# Plasmodium falciparum PF3D7_1012700, protein-serine/threonine phosphatase [Q8IJR8]

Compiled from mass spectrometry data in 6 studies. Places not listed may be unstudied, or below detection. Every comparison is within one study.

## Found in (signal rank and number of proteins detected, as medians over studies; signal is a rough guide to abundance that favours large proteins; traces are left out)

cultured cells (Plasmodium falciparum with Homo sapiens): #990 of 2500 (1 study)
gametocytes: #1400 of 4300 (1 study)
asexual blood stage (Plasmodium falciparum with Homo sapiens): #1700 of 5900 (1 study)
cultured cells: #1700 of 3800 (2 studies, 1600 to 1700)

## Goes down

Plasmodium falciparum parasites in cultured human red blood cells, whole cell lysate; GID1 knockout vs wild type: 1.6-fold (n=5)
Plasmodium falciparum parasites in cultured human red blood cells, whole cell lysate; GID2 knockout vs wild type: 1.6-fold (n=5)

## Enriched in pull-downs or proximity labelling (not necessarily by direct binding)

streptavidin pull-downs from Plasmodium falciparum PfPhIL1-BirA-GFP blood-stage parasites vs streptavidin pull-downs from Plasmodium falciparum 3D7 blood-stage parasites; PhIL1-BirA-GFP with biotin vs wild-type 3D7 with biotin: 3.4-fold (n=2)
streptavidin pull-downs from schizont-stage Plasmodium falciparum NF54 parasites cultured in human erythrocytes; PfSAMS-GFP-BirA pull-down vs wild-type NF54 control pull-down: quantified only in PfSAMS BioID (n=3)